# Flavobacterium johnsoniae beta-N-acetylhexosaminidase (Fjoh_4819) [A5FAE4]

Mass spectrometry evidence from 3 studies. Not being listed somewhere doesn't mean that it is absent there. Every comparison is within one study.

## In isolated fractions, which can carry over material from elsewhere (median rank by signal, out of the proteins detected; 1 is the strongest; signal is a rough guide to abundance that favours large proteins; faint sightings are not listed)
- cultured cells, soluble fraction [no. 310 of 2400 (1 study)]
- cultured cells, membranes [no. 260 of 1700 (2 studies, 110 to 420)]
- cultured cells, culture medium [no. 230 of 1200 (1 study)]
- cultured cells, outer membrane [no. 460 of 1800 (1 study)]